## Zea mays N-acetyl-gamma-glutamyl-phosphate reductase (LOC100191877)

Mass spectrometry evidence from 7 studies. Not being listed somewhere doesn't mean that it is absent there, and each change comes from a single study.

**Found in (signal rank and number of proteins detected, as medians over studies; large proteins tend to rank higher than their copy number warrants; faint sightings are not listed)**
• root — #800 of 2200 (3 studies, 580 to 1400)
• leaf — #960 of 1500 (2 studies, 730 to 1200)

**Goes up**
• RuBisCO-depleted leaf extracts of maize inbred B73 | drought (10 days) vs well-watered, in inbred B73 | 1.9× (n=3)
• leaves of popcorn maize seedlings of the osmotic-sensitive inbred line 1877-3 | PEG osmotic stress vs control in sensitive line | 3.5× (n=3)